== CACNA2D2 (Calcium voltage-gated channel auxiliary subunit alpha2delta 2) in Macaca fascicularis ==

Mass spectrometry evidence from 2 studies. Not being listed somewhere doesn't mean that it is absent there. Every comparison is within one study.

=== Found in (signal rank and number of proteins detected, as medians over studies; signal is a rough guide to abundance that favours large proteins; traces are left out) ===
- cerebral cortex: #2600 of 5300 (1 study)
- spinal cord: #2700 of 5200 (1 study)

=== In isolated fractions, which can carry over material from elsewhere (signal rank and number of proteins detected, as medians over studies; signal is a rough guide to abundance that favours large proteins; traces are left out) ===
- cerebral cortex, synaptosomes: #1900 of 7900 (1 study)